Title: Tc00.1047053509733.100 (Translation elongation factor 1-beta, putative), Trypanosoma cruzi

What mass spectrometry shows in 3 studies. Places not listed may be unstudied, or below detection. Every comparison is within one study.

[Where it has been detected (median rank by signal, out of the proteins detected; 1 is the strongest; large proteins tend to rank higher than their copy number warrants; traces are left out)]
  trypomastigotes	no. 370 of 3400 (1 study)
  amastigotes	no. 470 of 4700 (1 study)
  epimastigotes	no. 880 of 7500 (1 study)
  cultured cells	no. 590 of 2600 (2 studies, 260 to 920)
  cultured cells	no. 730 of 1900 (1 study)

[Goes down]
  metacyclic trypomastigotes vs epimastigotes, in Trypanosoma cruzi Sylvio X10 metacyclic trypomastigotes purified from culture vs Trypanosoma cruzi Sylvio X10 epimastigotes from axenic culture: 2x (n=4)
  amastigotes vs epimastigotes, in Trypanosoma cruzi Sylvio X10 amastigotes purified from infected H9-C2 cardiomyocyte cultures vs Trypanosoma cruzi Sylvio X10 epimastigotes from axenic culture: 4.5x (n=4)
  cell-derived trypomastigotes vs epimastigotes, in Trypanosoma cruzi Sylvio X10 cell culture-derived trypomastigotes from infected H9-C2 cardiomyocyte cultures vs Trypanosoma cruzi Sylvio X10 epimastigotes from axenic culture: 2.2x (n=4)